Chlorocebus sabaeus CRELD1, Cysteine rich with EGF like domains 1

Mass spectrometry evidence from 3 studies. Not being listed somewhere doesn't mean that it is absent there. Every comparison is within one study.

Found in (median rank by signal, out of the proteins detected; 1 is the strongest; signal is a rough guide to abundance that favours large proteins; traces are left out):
- Vero E6 cells [#1700 of 5100 (2 studies, 1500 to 1800)]
- Vero E6 cells (Chlorocebus sabaeus with Severe acute respiratory syndrome coronavirus 2) [#1800 of 5200 (2 studies, 1500 to 2100)]
- COS-7 cells [#5300 of 7900 (1 study)]